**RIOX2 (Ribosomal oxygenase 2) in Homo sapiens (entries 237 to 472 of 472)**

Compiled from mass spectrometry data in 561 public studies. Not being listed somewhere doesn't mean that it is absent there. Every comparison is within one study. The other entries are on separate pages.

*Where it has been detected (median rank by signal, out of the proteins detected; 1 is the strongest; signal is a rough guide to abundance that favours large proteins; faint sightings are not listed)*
  T47D cells: rank 3400 of 5700 (4 studies, 2900 to 4400)
  Calu-3 cells: rank 3900 of 7400 (2 studies, 2500 to 5200)
  LPS141 cells: rank 3700 of 6600 (1 study)
  A549-hACE2 cells (Homo sapiens with Severe acute respiratory syndrome coronavirus 2): rank 3700 of 6700 (1 study)
  LS180 cells: rank 4700 of 11000 (1 study)
  HK-2 cells (Homo sapiens with Severe acute respiratory syndrome coronavirus 2): rank 3000 of 4300 (1 study)
  MCF-7 cells: rank 3900 of 7600 (12 studies, middle half 3300 to 4300)
  SK-N-SH cells (Homo sapiens with Severe acute respiratory syndrome coronavirus 2): rank 3100 of 4600 (1 study)
  PEO1 cells: rank 3600 of 6300 (1 study)
  giant cell tumor of bone cells: rank 3800 of 7000 (1 study)
  WM239A cells: rank 3800 of 7200 (1 study)
  pericytes (Homo sapiens with Severe acute respiratory syndrome coronavirus 2): rank 3700 of 6500 (1 study)
  HPNE cells: rank 3200 of 4900 (1 study)
  osteosarcoma cells: rank 3800 of 7100 (1 study)
  hESC-derived organoids: rank 3800 of 7200 (1 study)
  ovarian clear cell carcinoma cells: rank 3600 of 6100 (1 study)
  cerebral organoids: rank 3600 of 6100 (1 study)
  OCI-AML2 cells: rank 3100 of 4400 (1 study)
  PLB-985 cells: rank 3500 of 5900 (1 study)
  MRC-5 cells (Homo sapiens with Simian adenovirus Y25 with Severe acute respiratory syndrome coronavirus 2): rank 3500 of 5900 (1 study)
  DU145 cells: rank 3600 of 6000 (1 study)
  peripheral blood mononuclear cells: rank 3600 of 5900 (3 studies, 2500 to 4100)
  AML cells: rank 3600 of 6000 (3 studies, 2400 to 4300)
  colorectal tumor: rank 4600 of 10000 (1 study)
  cholangiocytes: rank 4000 of 7500 (1 study)
  fibroblasts (Homo sapiens with human cytomegalovirus): rank 3800 of 6600 (1 study)
  A549 cells (Homo sapiens with Influenza B virus): rank 3400 of 5300 (1 study)
  A549-hACE2 cells: rank 3800 of 6700 (1 study)
  colorectal adenoma: rank 3700 of 6300 (2 studies, 3500 to 3900)
  QBI-293 cells: rank 3900 of 7000 (1 study)
  peripheral blood leukemia cells: rank 3500 of 5700 (2 studies, 3400 to 3700)
  SIG-M5 cells: rank 3600 of 5800 (1 study)
  SW1990 cells: rank 3900 of 7000 (1 study)
  A549 cells (Homo sapiens with Severe acute respiratory syndrome coronavirus 2): rank 3200 of 4500 (3 studies, 1800 to 3300)
  fibroblasts: rank 4000 of 7300 (3 studies, 3800 to 4700)
  ML-2 cells: rank 3600 of 5800 (1 study)
  CD4+CCR6+ T cells: rank 3300 of 5000 (1 study)
  fibroblasts (Homo sapiens with Murine respirovirus): rank 4000 of 7300 (1 study)
  MelJuSo cells: rank 3900 of 6700 (1 study)
  skin tumor: rank 3800 of 6500 (1 study)
  patient-derived tumoroids: rank 3900 of 6600 (1 study)
  mesangial cells: rank 4000 of 6800 (1 study)
  trophectoderm-like cells: rank 4400 of 8600 (1 study)
  pancreatic islets: rank 4000 of 6900 (1 study)
  Merkel cell carcinoma xenograft tumor (Homo sapiens with Mus musculus): rank 5000 of 11000 (1 study)
  ovarian tumor: rank 4400 of 8100 (2 studies, 3900 to 4900)
  CaOV3 cells: rank 3400 of 5000 (1 study)
  KM12SM cells: rank 4000 of 6700 (1 study)
  liver: rank 3700 of 5600 (3 studies, 3500 to 5300)
  liver metastasis: rank 4200 of 7000 (1 study)
  iPSC-derived myoblasts: rank 3800 of 5700 (1 study)
  MRC-5 cells: rank 3800 of 5900 (1 study)
  T-REx-293 cells: rank 4200 of 7100 (2 studies, 3600 to 4800)
  Flp-In T-REx 293 cells: rank 4500 of 8300 (1 study)
  THP-1 macrophages: rank 3700 of 5500 (1 study)
  Ewing sarcoma cells: rank 4300 of 7300 (1 study)
  umbilical vein endothelial cells: rank 4000 of 6500 (1 study)
  HFFF-TERT fibroblasts (Homo sapiens with Human betaherpesvirus 5): rank 4200 of 7000 (2 studies, 4100 to 4300)
  HUVEC: rank 4500 of 7900 (2 studies, 4400 to 4500)
  DKFZ-BT40 cells: rank 3800 of 5600 (1 study)
  MM6 cells: rank 3900 of 5900 (1 study)
  BJ-5ta cells: rank 4100 of 6400 (1 study)
  colon organoids: rank 4400 of 7500 (1 study)
  pancreas: rank 4100 of 6300 (2 studies, 3800 to 4300)
  foreskin fibroblasts: rank 4300 of 7200 (1 study)
  NB4 cells: rank 4000 of 6000 (1 study)
  ARPE-19 cells: rank 4700 of 8300 (1 study)
  AC16 cells: rank 4100 of 6500 (2 studies, 4000 to 4300)
  OVCAR-8 cells: rank 4000 of 6000 (1 study)
  CD34+ hematopoietic stem/progenitor cells: rank 4300 of 7000 (1 study)
  osteoblasts: rank 4400 of 7100 (1 study)
  iPSC-derived cardiac cells: rank 4300 of 6800 (1 study)
  H1299 cells: rank 4500 of 7500 (2 studies, 3800 to 5200)
  adrenal gland: rank 4300 of 6900 (2 studies, 4200 to 4500)
  embryonic stem cells: rank 5000 of 9300 (2 studies, 4400 to 5700)
  Flp-In 293 cells: rank 4600 of 7700 (1 study)
  lung: rank 5200 of 9800 (2 studies, 4500 to 5900)
  N/TERT-1 keratinocytes: rank 4400 of 6900 (1 study)
  iPSC-derived endothelial cells: rank 4300 of 6700 (1 study)
  DKFZ-BT66 cells: rank 4000 of 5700 (1 study)
  SET-2 cells: rank 4100 of 5900 (1 study)
  liver sinusoidal endothelial cells: rank 4400 of 6800 (1 study)
  lentoid bodies: rank 5000 of 8700 (1 study)
  Calu-3 cells (Homo sapiens with Severe acute respiratory syndrome coronavirus 2): rank 4600 of 7400 (3 studies, 2500 to 5200)
  embryoid bodies: rank 4600 of 7200 (1 study)
  MCF7 and T47D cells: rank 4700 of 7400 (1 study)
  dermal fibroblasts: rank 4600 of 7100 (2 studies, 3400 to 5800)
  kidney tubular epithelial cells: rank 5200 of 9200 (1 study)
  placenta barrier model: rank 4700 of 7200 (1 study)
  head and neck squamous cell carcinoma tumor: rank 5300 of 9200 (1 study)
  mesenchymal stem cells: rank 4800 of 7500 (1 study)
  iPSC-derived cardiomyocytes: rank 5200 of 8600 (2 studies, 3600 to 6800)
  cardiac organoids: rank 4500 of 6600 (1 study)
  pancreatic tumor: rank 5200 of 8200 (2 studies, 4400 to 5900)
  SaOS-2 cells: rank 4800 of 7000 (1 study)
  HMy2.C1R cells: rank 5200 of 7700 (1 study)

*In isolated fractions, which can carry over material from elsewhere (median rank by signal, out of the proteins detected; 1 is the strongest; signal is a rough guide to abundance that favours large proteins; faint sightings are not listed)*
  BEAS-2B cells, nucleus: rank 810 of 3600 (1 study)
  HEK293 cells, Sarkosyl-soluble fraction: rank 950 of 3300 (1 study)
  HEK293 cells, chromatin: rank 1300 of 4500 (1 study)
  IMR-90 cells, soluble fraction: rank 1800 of 7100 (1 study)
  HEK293T cells, microsomes: rank 1800 of 6400 (1 study)

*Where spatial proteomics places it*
  nucleus: U2OS cells, NCI-H1568 cells, NCI-H1975 cells, NCI-H2009 cells, NCI-H727 cells, Flp-In 293 cells, HEK293 cells, CFBE41o- cells

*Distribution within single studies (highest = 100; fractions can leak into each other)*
  HCC1569 cells 100, SK-BR-3 cells 74, HCC1937 cells 64, BT-549 cells 57, down to MCF7 cells 39
  BT-20 cells 100, CAL-51 cells 88, SUM149PT cells 84, MDA-MB-157 cells 82, down to MCF7 cells 52
  HCC2157 cells 100, MDA-MB-231 cells 75, HCC1599 cells 67, MDA-MB-453 cells 64, down to SUM185PE cells 38
  induced pluripotent stem cells 100, foreskin fibroblasts 61, embryoid bodies 52
  RKO cells 100, HT-29 cells 64, induced pluripotent stem cells 28
  KG-1 cells 100, KG-1a cells 84, U-937 cells 83, Kasumi-1 cells 65, down to MM1 cells 4
  RPMI-7951 cells 100, SK-MEL-3 cells 95, A375 cells 93, G-361 cells 84, down to SH-4 cells 42
  KYSE-270 cells 100, SU.86.86 cells 90, COR-L24 cells 3, TT cells 1
  HCT116 cells 100, HEK293T cells 98, U2OS cells 81, RPE1 cells 38
  Huh7 cells 100, HuH-1 cells 95, HuH-6 cells 76, HepG2 cells 66, down to PH5CH hepatocytes 18
  BLM cells 100, A431 cells 82, Jurkat cells 69, NCI-H1975 cells 57, down to MCF7 cells 18
  PANC-1 cells 100, MIA PaCa-2 cells 50, SW1990 cells 44, Panc 10.05 cells 31, down to AsPC-1 cells 18
  Huh7 cells 100, HuH-1 cells 95, Huh-6 cells 76, HepG2 cells 66, down to PH5CH cells 18
  GIN28 cells 100, GIN31 cells 58, GIN8 cells 58, astrocytes 29
  ES-2 cells 100, NIH:OVCAR-3 cells 66, JHOC-5 cells 59, IGROV1 cells 38, down to CaOV3 cells 21
  fractions of HEK293T cells: microsomes 100, whole 64, REEP5-positive ER membrane vesicles 49
  fractions of HEK293T cells: microsomes 100, whole 47, SEC61b-positive ER membrane vesicles 36

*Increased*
  thalidomide-degrader-resistant vs parental — human A1847 ovarian cancer cells — 1.9-fold (n=4)
  LPS (24 h) vs untreated — differentiated polarized monolayers of human ARPE-19 cells — 1.3-fold (n=3)
  EBV infection (2 days) vs uninfected — primary B cells isolated from human peripheral blood and cultured — 1.6-fold (n=3)
  STIL vs FOXJ1-negative epithelium — laser-microdissected epithelial cells from human fallopian tube lesions and high-grade serous carcinoma — 1.7-fold (n=8)
  invasive carcinoma vs FOXJ1-negative epithelium — laser-microdissected epithelial cells from human fallopian tube lesions and high-grade serous carcinoma — 2-fold (n=6)
  heat shock vs control — crude chromatin fraction of human HEK293 cells — 2.5-fold (n=3)
  heat shock followed by recovery vs control — crude chromatin fraction of human HEK293 cells — 2.9-fold (n=3)
  NCGC-6782 (1 µM, 24 h) vs DMSO — human HT-1080 cells — 1.6-fold (n=4)
  hepatocellular carcinoma tumor vs adjacent non-tumor tissue — liver tissue from patients with hepatocellular carcinoma — 3.1-fold (n=124)
  stimulation (anti-CD3/CD28, IL-12, IL-18, 18 h) vs IL-2 only — IL-2 expanded human MAIT cells isolated from blood and cultured — 1.6-fold (n=4)
  STARD7 shRNA knockdown vs control shRNA — human MCF7 breast cancer cells — 2.6-fold (n=3)
  radioresistant OE33R vs parental radiosensitive OE33P — human OE33 oesophageal adenocarcinoma cells — 1.6-fold (n=4)
  long-term zinc treatment vs untreated — human PC-3 prostate cancer cells — 1.9-fold (n=3)
  48 h after enzymatic dissociation vs undissociated monolayer — human induced pluripotent stem cell-derived retinal pigment epithelium monolayers — 1.3-fold (n=3)
  rosiglitazone vs DMSO (8 days) — in vitro differentiated human SGBS adipocytes — 1.6-fold (n=3)
  10 µM TBBPA vs DMSO (8 days) — in vitro differentiated human SGBS adipocytes — 1.9-fold (n=4)
  10 µM TCBPA vs DMSO (8 days) — in vitro differentiated human SGBS adipocytes — 1.9-fold (n=4)
  TBXT-inhibiting DARPin D4 vs control DARPin E3_5, both with non-targeting sgRNA — human UM-Chor1 chordoma cells expressing Cas9 — 1.6-fold (n=3)

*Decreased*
  gefitinib (48 h) vs untreated, both with control siRNA — human A431 epidermoid carcinoma cells — 1.4-fold (n=3)
  bleomycin (60 ug/mL, 72 h) vs DMSO control — human A549 lung adenocarcinoma cells — 2.2-fold (n=5)
  dexamethasone (1 µM, 48 h) vs untreated — human A549 lung adenocarcinoma cells — 1.5-fold (n=4)
  cisplatin vs dimethylformamide vehicle — human A549 lung carcinoma cells — 1.9-fold (n=5)
  embryoid bodies vs iPSCs — embryoid bodies differentiated from human hi12 iPSCs vs human hi12 induced pluripotent stem cells — 1.9-fold (n=3)
  doxycycline-induced EWSR1-FLI1 knockdown vs untreated — human EW-1 Ewing sarcoma cells with doxycycline-inducible EWSR1-FLI1 shRNA — 1.5-fold (n=3)
  5 µM FRB44 vs untreated — patient-derived GNS166 glioma stem cells cultured as adherent neural stem cell cultures — 2.1-fold (n=4)
  5 µM FRB56 vs untreated — patient-derived GNS166 glioma stem cells cultured as adherent neural stem cell cultures — 1.7-fold (n=4)
  YRDC knockdown vs control knockdown, both in high threonine medium — human GSC456 glioblastoma stem cells — 1.6-fold (n=4)
  gefitinib-resistant HCC827/GR vs parental HCC827 — human HCC827 lung adenocarcinoma cells — 2.8-fold (n=3)
  TGFB1 (10 ng/mL, 48 h) vs untreated — human HCCLM3 hepatocellular carcinoma cells — quantified only in untreated (n=3)
  MRPS27 knockout vs wild type — human HEK293 cells — 1.6-fold (n=4)
  chronic heat stress 39 °C for 4 days vs 37 °C, wild type — human HEK293T cells — 1.8-fold (n=3)
  chronic heat stress 39 °C for 4 days vs 37 °C, Hsp90α knockout — human HEK293T cells — 2.1-fold (n=3)
  chronic heat stress 39 °C for 4 days vs 37 °C, Hsp90β knockout — human HEK293T cells — 1.8-fold (n=3)
  MARCHF6 knockout vs non-targeting control — human HEK293T cells — 1.3-fold (n=3)
  14 days on 3D PDMS scaffolds vs day 0 — CD34-positive hematopoietic stem cells from mobilized peripheral blood of healthy donors, expanded in vitro — 1.6-fold (n=4)
  miR-940 overexpression vs control pre-miR transfection — human HT-1080 fibrosarcoma cells — 2.6-fold (n=4)
  PSTK knockout vs wild type, both treated with BSO — human HT-1080 cells — 2.4-fold (n=5)
  PHD2 and GSTP1 double knockout vs control — human HT29 colorectal cancer cells — 1.5-fold (n=3)
  day 7 vs day 0 of differentiation — human imBMEP-A immortalized bone marrow erythroid progenitor cells — 3.6-fold (n=8)
  replicative senescent vs proliferative, both ATP-supplemented — NP-40-insoluble fraction of human IMR90 lung fibroblasts — 1.6-fold (n=4)
  replicative senescent vs proliferative — NP-40-soluble fraction of human IMR90 lung fibroblasts — 1.6-fold (n=4)
  replicative senescent vs proliferative, both ATP-supplemented — NP-40-soluble fraction of human IMR90 lung fibroblasts — 1.6-fold (n=4)
  replicative senescent vs proliferative — total lysate of human IMR90 lung fibroblasts — 1.7-fold (n=4)
  DMAG-17 (3 days) vs untreated — proliferative early-passage human IMR90 lung fibroblasts — 2.3-fold (n=3)
  serum starvation (0.01% FBS, 1 day) vs complete medium — proliferative early-passage human IMR90 lung fibroblasts — 2-fold (n=3)
  Ngn2-induced neurons (18 days) vs hiPSCs — human hiPSC-derived Ngn2-induced neurons vs human hiPSCs — 11-fold (n=2)
  day 1 vs day 0 of neuronal differentiation — H9 human embryonic stem cells differentiating into induced neurons by NGN2 induction — 1.9-fold (n=2)
  day 2 vs day 0 of neuronal differentiation — H9 human embryonic stem cells differentiating into induced neurons by NGN2 induction — 1.7-fold (n=2)
  day 4 vs day 0 of neuronal differentiation — H9 human embryonic stem cells differentiating into induced neurons by NGN2 induction — 1.8-fold (n=2)
  day 6 vs day 0 of neuronal differentiation — H9 human embryonic stem cells differentiating into induced neurons by NGN2 induction — 1.9-fold (n=2); this study has 3 more such comparisons
  day 7 of neuronal induction vs undifferentiated iPSCs — human iPSC-derived cells carrying doxycycline-inducible NGN2, cultured feeder-free — 4.3-fold (n=3)
  day 14 of neuronal induction vs undifferentiated iPSCs — human iPSC-derived cells carrying doxycycline-inducible NGN2, cultured feeder-free — 3.7-fold (n=3)
  day 60 vs day 5 of maturation, wild type — human iPSC-derived cardiomyocytes — quantified only in WT day 5 (n=3)
  day 60 vs day 5 of maturation, cTnC D65A mutant — human iPSC-derived cardiomyocytes — 4.8-fold (n=3)
  day 7 of neuronal differentiation vs undifferentiated iPSCs — human KOLF2.1J iPSCs differentiated into neurons in culture — 3.4-fold (n=5)
  day 10 of neuronal differentiation vs undifferentiated iPSCs — human KOLF2.1J iPSCs differentiated into neurons in culture — 6.1-fold (n=5)
  day 14 of neuronal differentiation vs undifferentiated iPSCs — human KOLF2.1J iPSCs differentiated into neurons in culture — 16-fold (n=5)
  day 21 of neuronal differentiation vs undifferentiated iPSCs — human KOLF2.1J iPSCs differentiated into neurons in culture — 6.6-fold (n=5)
  day 28 of neuronal differentiation vs undifferentiated iPSCs — human KOLF2.1J iPSCs differentiated into neurons in culture — 13-fold (n=5)
  day 5 vs day 3 of doxycycline-induced NGN3 differentiation — human NGN3-inducible iPSC-derived neurons (NGN3m line) differentiated in culture — 1.8-fold (n=3)
  day 9 of differentiation vs day 0 iPSCs — human Ff-I01 iPSCs differentiated into hepatocyte-like cells in 2D culture — 1.6-fold (n=3)
  day 17 of differentiation vs day 0 iPSCs — human Ff-I01 iPSCs differentiated into hepatocyte-like cells in 2D culture — 3.1-fold (n=2)
  day 21 of differentiation vs day 0 iPSCs — human Ff-I01 iPSCs differentiated into hepatocyte-like cells in 2D culture — 1.7-fold (n=3)
  PMA vs untreated, in SNORD98-inactivated cells — human K562 cells with SNORD98 gene inactivated — 1.7-fold (n=4)
  PMA vs untreated, in SNORD91A-inactivated cells — human K562 cells with SNORD91A gene inactivated — 1.7-fold (n=4)
  heat shock (2 h recovery) vs mock shock — NP-40-soluble proteins of human K562 cells — 1.4-fold (n=3)
  differentiation day 1 (24 h) vs proliferating myoblasts (day -1) — immortalized human KM155C25 skeletal muscle satellite cells — 1.6-fold (n=3)
  10 nM R1881 vs ethanol vehicle — human LNCaP cells grown in charcoal-stripped serum medium — 2.4-fold (n=3)
  day 15 of differentiation vs day 0, wild type — human LUHMES cells differentiated towards neurons in culture — 8-fold (n=3)
  TGF-β1 (10 days) vs untreated — human MCF10A cells — 1.4-fold (n=2)
  long-term estrogen-deprived (LTED) vs parental, both serum-starved and unstimulated — human MCF7 breast cancer cells — 1.5-fold (n=3)
  long-term estrogen-deprived (LTED) cells in their own estrogen-free medium vs parental cells in normal medium — human MCF7 breast cancer cells — 2-fold (n=3)
  long-term estrogen deprivation vs parental regular medium — human MCF7 breast cancer cells — 1.7-fold (n=3)
  CD44 siRNA knockdown vs control — human MDA-MB-231 breast cancer cells — 1.3-fold (n=3)
  palbociclib (7 days) vs DMSO, in serum-containing medium — human MDA-MB-231 breast cancer cells — 2.9-fold (n=2)
  palbociclib (7 days) vs DMSO, serum-free medium for the last 24 h — human MDA-MB-231 breast cancer cells — 2.3-fold (n=3)
  JPH203 plus MK-2206 vs JPH203 alone — human MIA PaCa-2 pancreatic cancer cells — 1.3-fold (n=3)
  crenolanib plus HPI-1 combination vs DMSO control — human MOLM-14 acute myeloid leukemia cells — 1.3-fold (n=3)
  5 uM brequinar (7 days) vs DMSO — human PaTu-8902 pancreatic cancer cells — 1.3-fold (n=3)
  day 3 vs day 0 of neuronal induction, 2D culture — human ReNcell neural stem cells differentiated into neurons — 2.7-fold (n=2)
  day 8 vs day 0 of neuronal induction, 2D culture — human ReNcell neural stem cells differentiated into neurons — 2.3-fold (n=2)
  day 18 vs day 0 of neuronal induction, 2D culture — human ReNcell neural stem cells differentiated into neurons — 2.1-fold (n=2)
  day 3 vs day 0 of neuronal induction, 3D culture — human ReNcell neural stem cells differentiated into neurons — 1.8-fold (n=2); this study has 2 more such comparisons
  differentiated vs undifferentiated, wild type — human SH-SY5Y neuroblastoma cells — 2.3-fold (n=3)
  retinoic acid in 3% FBS for 6 days vs undifferentiated — human SH-SY5Y neuroblastoma cells — 1.7-fold (n=3)
  differentiation for 10 days vs undifferentiated, wild type — human SH-SY5Y neuroblastoma cells — 2.6-fold (n=3)
  500 nM decitabine vs untreated — human SKOV3-IP1 ovarian cancer cells — 1.8-fold (n=3)
  MZ1-resistant vs parental — human SUM159 breast cancer cells — 1.6-fold (n=4)
  2% DMSO vs N2B27 medium without DMSO — human naive pluripotent stem cells differentiated in 2D culture toward trophectoderm — 1.6-fold
  prostratin vs untreated — human U1 promonocytic cells latently infected with HIV-1 — 1.4-fold (n=3)
  reconditioning with whole blood vs decellularized — tissue-engineered human veins — 1.4-fold (n=15)
  aging vs control — human WI-38 fibroblast cells — 3.1-fold

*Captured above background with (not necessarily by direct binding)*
  StcE E447D pull-down vs unenriched lysate — StcE E447D mucin pull-downs from human Capan-2 pancreatic cancer cell lysate vs human Capan-2 pancreatic cancer cell lysate — 93-fold (n=3)
  Sid bait pull-down vs resin without bait, untreated cells — Sid-bait resin pull-downs from human cultured cells — quantified only in untreated, Sid (n=3)
  Sid bait pull-down vs resin without bait, monensin-treated cells — Sid-bait resin pull-downs from human cultured cells — quantified only in monensin, Sid (n=3)
  AMP-Rlig1 pull-down vs bead control, unstressed cells — pull-downs with recombinant AMP-Rlig1 from lysates of human HEK293 Rlig1-knockout cells vs pull-downs with beads alone from lysates of human HEK293 Rlig1-knockout cells — 7.8-fold (n=3)
  K57A-Rlig1 pull-down vs bead control, unstressed cells — pull-downs with recombinant K57A-Rlig1 from lysates of human HEK293 Rlig1-knockout cells vs pull-downs with beads alone from lysates of human HEK293 Rlig1-knockout cells — 5.2-fold (n=3)
  AMP-Rlig1 pull-down vs bead control, menadione-treated cells — pull-downs with recombinant AMP-Rlig1 from lysates of human HEK293 Rlig1-knockout cells vs pull-downs with beads alone from lysates of human HEK293 Rlig1-knockout cells — 4.8-fold (n=3)
  K57A-Rlig1 pull-down vs bead control, menadione-treated cells — pull-downs with recombinant K57A-Rlig1 from lysates of human HEK293 Rlig1-knockout cells vs pull-downs with beads alone from lysates of human HEK293 Rlig1-knockout cells — 2.7-fold (n=3)
  nucleosome pull-down vs empty beads — streptavidin-bead pull-downs from human HEK293T cell lysate — 11-fold (n=3)
  chromatosome (unmodified H1.2) pull-down vs empty beads — streptavidin-bead pull-downs from human HEK293T cell lysate — 8.2-fold (n=3)
  SAD P protein wild-type pull-down vs negative control pull-down — pull-downs from human HEK293T cells — 2.8-fold (n=3)
  ARID1A antibody pull-down vs IgG control — anti-ARID1A co-immunoprecipitations from human UROtsa urothelial cells — 4.4-fold (n=3)

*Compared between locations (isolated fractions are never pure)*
  nucleus vs cytosol, resting cells — Homo sapiens CD4+ T cells — 2.8-fold higher (n=3)
  nucleus vs cytoplasm in mock-infected cells — Homo sapiens cultured cells — 34-fold higher (n=4)
  fibroblasts vs iPSCs — Homo sapiens — 1.6-fold lower (n=3)
  nuclear fraction vs cytoplasmic fraction — Homo sapiens HEK293F cells — 2.6-fold higher (n=4)
  microsomes vs cell lysate — human HEK293T cells expressing cleavable epitope-tagged REEP5 — 1.5-fold higher (n=3)
  microsomes vs cell lysate — human HEK293T cells expressing cleavable epitope-tagged SEC61b — 2.1-fold higher (n=3)
  HepG2 cells vs PH5CH hepatocytes — Homo sapiens — 3.4-fold higher (n=3)
  HLE cells vs PH5CH hepatocytes — Homo sapiens — 2.4-fold higher (n=3)
  HT-29 cells vs iPSCs — Homo sapiens — 2.3-fold higher (n=3)
  hiPS cells vs HEK293 cells, both carrying inducible KRAB-dCas9 — Homo sapiens — 5.3-fold lower (n=3)
  KURAMOCHI vs NIHOVCAR3 cells — Homo sapiens — 2.2-fold lower (n=6)
  RKO cells vs iPSCs — Homo sapiens — 3.6-fold higher (n=3)

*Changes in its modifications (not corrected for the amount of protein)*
  K20 acetylation (Q8IUF8): MS-275 (3 µM, 24 h) vs untreated — human HAP1 cells — 1.6-fold higher (n=3)
  S309 phosphorylation (Q8IUF8): 18 nM carfilzomib (24 h) vs DMSO — human MM.1S multiple myeloma cells — 12-fold higher (n=3)